Title: Acyl-CoA changes in SUCLA2-deficient human fibroblasts after five days of low-serum culture

Fibroblasts from patients with SUCLA2 mutations, which impair the mitochondrial succinyl-CoA ligase, were moved from standard growth medium into low-serum medium for five days to make them stop dividing. The cells were then compared with the same patients' cells under standard proliferative conditions, using a targeted LC-MS panel of coenzyme A thioesters.

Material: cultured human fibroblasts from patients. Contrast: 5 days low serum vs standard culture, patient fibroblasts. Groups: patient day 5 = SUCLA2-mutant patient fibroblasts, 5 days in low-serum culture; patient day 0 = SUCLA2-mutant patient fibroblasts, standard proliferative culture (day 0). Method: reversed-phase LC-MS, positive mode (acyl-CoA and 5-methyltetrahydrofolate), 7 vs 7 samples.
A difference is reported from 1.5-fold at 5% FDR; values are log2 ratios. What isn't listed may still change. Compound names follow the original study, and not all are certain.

Of 7 compounds tested, 1 was higher and 3 lower in “patient day 5” than in “patient day 0”.

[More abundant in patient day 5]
Name	Log2 fold change	Consistent replicates	q
Propionyl-CoA	+3.2	7/7	0.03

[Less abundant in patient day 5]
Molecule	Log2 fold change	Consistent replicates	q
Malonyl-CoA	-2.3	7/7	0.03
Hydroxymethylglutaryl-CoA	-2.1	6/7	0.03
Acetyl-CoA	-0.8	7/7	0.03

Malonyl-CoA, HMG-CoA and acetyl-CoA fall, which fits the reduced fatty acid and sterol synthesis of non-dividing cells with less serum, while propionyl-CoA rises sharply. The switch changes both serum supply and proliferation, and the two cannot be separated here.